# AHSG, Alpha-2-HS-glycoprotein, Ovis aries

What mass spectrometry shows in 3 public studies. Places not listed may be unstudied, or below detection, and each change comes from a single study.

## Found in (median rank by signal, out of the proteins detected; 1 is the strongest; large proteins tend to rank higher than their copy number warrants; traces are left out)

- liver [#880 of 4100 (2 studies, 280 to 1500)]

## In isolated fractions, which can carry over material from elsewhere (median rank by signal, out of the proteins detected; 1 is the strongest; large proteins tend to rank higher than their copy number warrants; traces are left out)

- amniotic epithelial cells, culture medium [#71 of 2400 (1 study)]
- amniotic epithelial cells, microvesicle-depleted culture medium [#110 of 2100 (1 study)]